**Protein differences between formalin-fixed rat leg muscle and kidney (1 to 249 of 1748)**

Rat leg skeletal muscle and kidney were formalin-fixed, embedded in paraffin and extracted in the same way with the Heat n' Beat protocol. Both were then analysed by label-free data-independent acquisition mass spectrometry. The comparison contrasts contractile tissue with a metabolically and transport-active epithelial organ.

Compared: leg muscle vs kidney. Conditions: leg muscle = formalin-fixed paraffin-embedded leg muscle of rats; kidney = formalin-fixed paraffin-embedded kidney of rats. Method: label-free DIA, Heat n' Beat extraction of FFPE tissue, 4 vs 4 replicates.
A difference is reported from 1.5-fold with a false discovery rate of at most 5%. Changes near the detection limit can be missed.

Of 3384 proteins tested, 923 were higher and 825 lower in “leg muscle” than in “kidney”.

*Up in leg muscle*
gene	protein	fold	q
Ckm	Creatine kinase M-type	9800-fold	7e-06
Myl1	Myosin light chain 1/3, skeletal muscle isoform	1300-fold	6e-09
Casq1	Calsequestrin-1	910-fold	2e-09
Pgam2	Phosphoglycerate mutase 2	780-fold	5e-10
Hspb6	Heat shock protein beta-6	420-fold	2e-07
Tpm2	Tropomyosin beta chain	370-fold	5e-09
Pygm	Alpha-1,4 glucan phosphorylase	310-fold	6e-10
Pdlim3	PDZ and LIM domain protein 3	300-fold	8e-07
Atp2a3	Calcium-transporting ATPase	280-fold	2e-05
Myh2	Myosin-2	220-fold	6e-09
Myl11	Myosin regulatory light chain 11	180-fold	0.03
Actn3	Actinin alpha 3	130-fold	4e-10
Dnm1	Dynamin-1	98-fold	1e-07
Fhl1	Four and a half LIM domains protein 1	93-fold	1e-09
Myom2	Myomesin 2	92-fold	4e-08
Ttn	Titin	82-fold	9e-08
Synm	Synemin	69-fold	2e-07
Pdlim7	PDZ and LIM domain 7	67-fold	2e-09
Des		66-fold	5e-10
Col1a2	Collagen type I alpha 2 chain	65-fold	5e-10
Mybpc1	Myosin-binding protein C, slow-type	64-fold	0.008
Col1a1	Collagen alpha-1(I) chain	62-fold	5e-10
Fbp2	Fructose-1,6-bisphosphatase isozyme 2	62-fold	8e-07
Mybpc2	Myosin binding protein C2	57-fold	0.0002
Smtnl2	Smoothelin-like 2	55-fold	1e-07
Agl	Glycogen debranching enzyme	55-fold	5e-10
Myh4	Myosin-4	55-fold	0.007
Myh7	Myosin-7	52-fold	7e-07
Aldoa	Fructose-bisphosphate aldolase A	49-fold	3e-09
Col14a1	Collagen alpha-1(XIV) chain	46-fold	5e-10
Carnmt1	Carnosine N-methyltransferase	43-fold	2e-08
Ak1	Adenylate kinase isoenzyme 1	42-fold	1e-09
Adss1	Adenylosuccinate synthetase isozyme 1	41-fold	6e-09
Pfkm	ATP-dependent 6-phosphofructokinase	41-fold	5e-10
Aldoart2	Fructose-bisphosphate aldolase	40-fold	2e-09
Synpo2		40-fold	6e-08
Ndrg2	Protein NDRG2	39-fold	1e-08
Bin1	Bridging integrator 1	38-fold	1e-09
Rgs12	Regulator of G-protein signaling 12	36-fold	1e-06
F13a1	Coagulation factor XIII A chain	35-fold	2e-07
Hspb1	Heat shock protein beta-1	35-fold	2e-08
Col5a2	Collagen type V alpha 2 chain	32-fold	9e-08
Flnc	Filamin-C	32-fold	3e-06
Hspa4l	Heat shock 70 kDa protein 4L	31-fold	4e-05
Sgcd	Sarcoglycan, delta	30-fold	9e-06
Myl6bl1	Myosin light chain 6B like 1	28-fold	6e-07
Ttbk1	non-specific serine/threonine protein kinase	28-fold	3e-05
Ppfia3	PTPRF interacting protein alpha 3	27-fold	9e-07
Ogn	Mimecan	26-fold	6e-10
Adipoq		26-fold	9e-09
Trim72	Tripartite motif-containing protein 72	26-fold	2e-08
Ybx3	Y-box-binding protein 3	24-fold	8e-08
Col3a1	Collagen alpha-1(III) chain	24-fold	6e-09
Myl3	Myosin light chain 3	24-fold	0.0005
Aldoc	Fructose-bisphosphate aldolase C	24-fold	2e-08
Dcaf6	DDB1- and CUL4-associated factor 6	24-fold	3e-08
Dcn	Decorin	23-fold	8e-10
Ryr1	Ryanodine receptor 1	22-fold	0.002
Pdlim5	PDZ and LIM domain protein 5	21-fold	9e-09
Cacna2d1	Calcium voltage-gated channel auxiliary subunit alpha2delta 1	21-fold	3e-09
Atp2a1	Sarcoplasmic/endoplasmic reticulum calcium ATPase 1	20-fold	0.0001
Pkm	Pyruvate kinase	20-fold	7e-09
Neb	Nebulin	20-fold	0.0003
Mcpt1	Mast cell protease 1	20-fold	3e-05
Ldhc	L-lactate dehydrogenase C chain	19-fold	1e-06
Acta1	Actin, alpha skeletal muscle	19-fold	2e-08
Tigar	Fructose-2,6-bisphosphatase TIGAR	19-fold	2e-05
Cpa3	Mast cell carboxypeptidase A	18-fold	4e-06
Ckmt2	Creatine kinase S-type, mitochondrial	18-fold	5e-08
Ldha	L-lactate dehydrogenase A chain	18-fold	1e-09
Phkb	Phosphorylase b kinase regulatory subunit	18-fold	3e-09
Gbp6-ps2	Guanylate binding protein 6, pseudogene 2	18-fold	5e-05
Ccdc80	Coiled-coil domain-containing protein 80	18-fold	3e-06
Gyg1	Glycogenin-1	17-fold	2e-07
Cdh13		17-fold	1e-07
Nol3	Nucleolar protein 3	17-fold	1e-06
Ldhal6b	L-lactate dehydrogenase	17-fold	0.0003
Acyp2	Acylphosphatase-2	17-fold	1e-08
Tuba8	Tubulin alpha-8 chain	17-fold	2e-05
Col6a6	Collagen type VI alpha 6 chain	16-fold	5e-09
Ces1d	Carboxylesterase 1D	16-fold	0.0009
Gys1	Glycogen [starch] synthase, muscle	15-fold	6e-09
Ppp4r1	Serine/threonine-protein phosphatase 4 regulatory subunit 1	15-fold	3e-07

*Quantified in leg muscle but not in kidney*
gene_name	description	replicates_detected
Tnnt3	Troponin T, fast skeletal muscle	4/4
Myl4	Myosin light chain 4	4/4
Tnni2	Troponin I, fast skeletal muscle	4/4
Mb	Myoglobin	4/4
Tnnt1	Troponin T, slow skeletal muscle	4/4
Apobec2		4/4
Myoz1	Myozenin 1	4/4
Tnni1	Troponin I, slow skeletal muscle	4/4
Mybph	Myosin-binding protein H	4/4
Myot	Myotilin	4/4
Ampd1	AMP deaminase 1	4/4
Myl2	Myosin regulatory light chain 2, ventricular/cardiac muscle isoform	4/4
Klhl41	Kelch-like protein 41	4/4
Trdn	Triadin	4/4
Hrc	Histidine rich calcium binding protein	4/4
Mylk2	Myosin light chain kinase 2, skeletal/cardiac muscle	4/4
Klhl40	Kelch-like family member 40	4/4
Myh3	Myosin-3	4/4
Myh7b	Myosin heavy chain 7B	4/4
Rtn2	Reticulon	4/4
Mustn1	Musculoskeletal embryonic nuclear protein 1	4/4
Jph2	Junctophilin-2	4/4
Glb1l3	Beta-galactosidase-1-like protein 3	4/4
Jph1	Junctophilin	4/4
Mpz	Myelin protein P0	4/4
Casq2		4/4
Cma1	Chymase	4/4
Tmem38a	Trimeric intracellular cation channel type A	4/4
Smyd1	[histone H3]-lysine(4) N-trimethyltransferase	4/4
Hspb2	Heat shock protein beta-2	4/4
Cacna1s	Voltage-dependent L-type calcium channel subunit alpha-1S	4/4
Sh3bgr	SH3 domain binding glutamate-rich protein	4/4
Csrp3	Cysteine and glycine-rich protein 3	4/4
Phka1	Phosphorylase b kinase regulatory subunit	4/4
Dhrs7c	Dehydrogenase/reductase SDR family member 7C	4/4
Myoz2	Myozenin 2	4/4
Camk2b	calcium/calmodulin-dependent protein kinase	4/4
Hspb7	Heat shock protein beta-7	4/4
Prr33	Proline rich 33	4/4
Smtnl1	Smoothelin-like 1	4/4
Ttn		4/4
Hhatl	Hedgehog acyltransferase-like	4/4
Tcap	Titin-cap	4/4
Rpl3l	60S ribosomal protein L3-like	4/4
Speg	Striated muscle-specific serine/threonine-protein kinase	4/4
Plin4	Perilipin 4	4/4
Ankrd2	Ankyrin repeat domain 2	4/4
Klhl31	Kelch-like protein 31	4/4
Unc45b	Protein unc-45 homolog B	4/4
Stbd1	Starch-binding domain-containing protein 1	4/4
Padi2	Protein-arginine deiminase type-2	4/4
Cavin4	Caveolae-associated protein 4	4/4
Capn3	Calpain-3	4/4
Ppp1r3a	Protein phosphatase 1, regulatory subunit 3A	4/4
Sgcg	Gamma-sarcoglycan	4/4
Stac3	SH3 and cysteine-rich domain-containing protein 3	4/4
Acsl6	Long-chain-fatty-acid--CoA ligase	4/4
Tnnc1	Troponin C, slow skeletal and cardiac muscles	4/4
Lmod3	Leiomodin-3	4/4
Jsrp1	Junctional sarcoplasmic reticulum protein 1	4/4
Alpk3	Alpha-protein kinase 3	4/4
Art3	NAD(P)(+)--arginine ADP-ribosyltransferase	4/4
Phospho1	Phosphoethanolamine/phosphocholine phosphatase	4/4
Xirp1	Xin actin-binding repeat containing 1	4/4
Prob1	Proline-rich basic protein 1	4/4
Coro6	Coronin	4/4
Mlf1		4/4
Mical3	F-actin monooxygenase	4/4
Msrb3		4/4
Dusp29	Dual specificity phosphatase 29	4/4
Fsd2	Fibronectin type III and SPRY domain containing 2	4/4
Siglec1	Sialoadhesin	4/4
Ppp1r12b	Protein phosphatase 1 regulatory subunit	4/4
Pkia	cAMP-dependent protein kinase inhibitor alpha	4/4
Fitm1	Fat storage-inducing transmembrane protein 1	4/4
Abi3bp	ABI family member 3 binding protein	4/4
Gpt2	alanine transaminase	4/4
Cav3	Caveolin-3	4/4
Ccdc158	Coiled-coil domain containing 158	4/4
Sgcb	Beta-sarcoglycan	4/4
Ahnak2	AHNAK nucleoprotein 2	4/4
S100b	Protein S100-B	4/4
Scn4a	Sodium channel protein type 4 subunit alpha	4/4

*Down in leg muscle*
symbol	protein_name	fold	q
P02761	Major urinary protein	670-fold	6e-09
Rida	2-iminobutanoate/2-iminopropanoate deaminase	320-fold	2e-08
Cryz	Quinone oxidoreductase	120-fold	3e-10
Gclm	Glutamate--cysteine ligase regulatory subunit	110-fold	6e-09
Ass1	Argininosuccinate synthase	87-fold	5e-08
Rgn	Regucalcin	83-fold	2e-09
Ak4	Adenylate kinase 4, mitochondrial	71-fold	2e-07
Gsta2	Glutathione S-transferase alpha-2	70-fold	5e-08
Nherf1	Na(+)/H(+) exchange regulatory cofactor NHE-RF1	61-fold	1e-08
Cth	Cystathionine gamma-lyase	60-fold	3e-05
Gstt3	Glutathione S-transferase, theta 3	57-fold	6e-10
Dpp4	Dipeptidyl peptidase 4	46-fold	7e-06
Cryl1	Lambda-crystallin homolog	43-fold	2e-07
Acy1a	Aminoacylase-1A	41-fold	6e-09
Msra	Mitochondrial peptide methionine sulfoxide reductase	37-fold	1e-06
Fah	Fumarylacetoacetase	37-fold	4e-10
Pter	N-acetyltaurine hydrolase	36-fold	5e-10
Anpep	Aminopeptidase N	35-fold	1e-09
Pcbd1	Pterin-4-alpha-carbinolamine dehydratase	32-fold	1e-09
Gsta4	Glutathione S-transferase alpha-4	31-fold	6e-08
Aldh7a1	Alpha-aminoadipic semialdehyde dehydrogenase	25-fold	1e-09
Dpep1	Dipeptidase 1	24-fold	2e-07
Lyz1	Lysozyme C-1	24-fold	1e-06
Ndrg1	Protein NDRG1	24-fold	5e-10
Lgmn	Legumain	23-fold	2e-05
Akr1a1	Aldo-keto reductase family 1 member A1	22-fold	5e-10
Gss	Glutathione synthetase	20-fold	6e-07
Gsta3	Glutathione S-transferase alpha-3	20-fold	2e-08
Dhrs4	Dehydrogenase/reductase SDR family member 4	20-fold	4e-06
Bphl	Biphenyl hydrolase like	20-fold	7e-09
Sord	Sorbitol dehydrogenase	20-fold	3e-06
Psat1	Phosphoserine aminotransferase	20-fold	1e-07
Atp6v1g1	V-type proton ATPase subunit G	19-fold	6e-07
Ugdh	UDP-glucose 6-dehydrogenase	18-fold	5e-08
Hdac6	Protein deacetylase HDAC6	18-fold	2e-08
Abhd14b	Putative protein-lysine deacylase ABHD14B	17-fold	7e-08
Adh1	Alcohol dehydrogenase 1	17-fold	9e-08
Ethe1		17-fold	4e-08
Aldh1a1	Aldehyde dehydrogenase 1A1	17-fold	2e-09
Enpep	Aminopeptidase	17-fold	3e-07
Mme	Neprilysin	16-fold	7e-06
Aqp1	Aquaporin-1	16-fold	2e-08
Crym	Ketimine reductase mu-crystallin	16-fold	7e-07
Lrp2	Low-density lipoprotein receptor-related protein 2	16-fold	0.0001
Slc25a5	ADP/ATP translocase 2	16-fold	9e-08
Amacr	Alpha-methylacyl-CoA racemase	16-fold	2e-09
Tmlhe	Trimethyllysine dioxygenase, mitochondrial	15-fold	5e-06
Cat	Catalase	15-fold	4e-09
Oat	Ornithine aminotransferase, mitochondrial	15-fold	6e-09
Galm	Galactose mutarotase	15-fold	4e-09
Fahd1	Oxaloacetate tautomerase FAHD1, mitochondrial	15-fold	1e-07
Csad	Cysteine sulfinic acid decarboxylase	14-fold	2e-07
Ezr	Ezrin	14-fold	4e-08
Gm2a	Ganglioside GM2 activator	14-fold	1e-07
Ddah1	N(G),N(G)-dimethylarginine dimethylaminohydrolase 1	14-fold	2e-07
Hoga1	4-hydroxy-2-oxoglutarate aldolase, mitochondrial	14-fold	0.01
Akr1c15	Aldo-keto reductase family 1 member C15	13-fold	9e-08
Ces1f		13-fold	8e-07
Comt	Catechol O-methyltransferase	13-fold	4e-09
Aldh6a1	Methylmalonate-semialdehyde/malonate-semialdehyde dehydrogenase [acylating], mitochondrial	13-fold	8e-09
Atp6v1d	V-type proton ATPase subunit D	13-fold	5e-06
Akr7a2	Aflatoxin B1 aldehyde reductase member 2	12-fold	2e-09
Hspd1l1	60 kDa heat shock protein, mitochondrial	12-fold	0.0006
Ctsa	Carboxypeptidase	12-fold	8e-08
Cpq	Carboxypeptidase Q	12-fold	6e-10
Pc		12-fold	1e-09
Thnsl2	Threonine synthase-like 2	12-fold	4e-08
Atp6v1f	V-type proton ATPase subunit F	12-fold	1e-07
Acss1	Acetyl-coenzyme A synthetase	11-fold	1e-08
Acaa1a	3-ketoacyl-CoA thiolase A, peroxisomal	11-fold	3e-07
Aldh4a1	Delta-1-pyrroline-5-carboxylate dehydrogenase, mitochondrial	11-fold	5e-09
Suox		11-fold	6e-07
Pdxk	Pyridoxal kinase	11-fold	3e-06
Nit1	Deaminated glutathione amidase	11-fold	2e-08
Ldhd	Probable D-lactate dehydrogenase, mitochondrial	11-fold	7e-07
Atp1a1	Sodium/potassium-transporting ATPase subunit alpha-1	10-fold	2e-08
Gpx3	Glutathione peroxidase 3	10-fold	3e-08
Scly	Selenocysteine lyase	9.9-fold	1e-07
Atp5if1	ATPase inhibitor, mitochondrial	9.8-fold	1e-07
Hsd17b4	Peroxisomal multifunctional enzyme type 2	9.8-fold	2e-07
Kyat1	Kynurenine--oxoglutarate transaminase 1	9.8-fold	8e-09
Ehhadh	Peroxisomal bifunctional enzyme	9.8-fold	9e-08
Gsta5	Glutathione S-transferase alpha-5	9.7-fold	2e-07

Sarcomeric and energy-buffering proteins dominate the muscle side: creatine kinase M, troponins, myosin light chains, calsequestrin-1 and myoglobin. Kidney is marked by glutathione S-transferases, aminopeptidase N, Dpp4 and major urinary protein. Higher type I collagens in muscle probably reflect connective tissue included when the leg was dissected.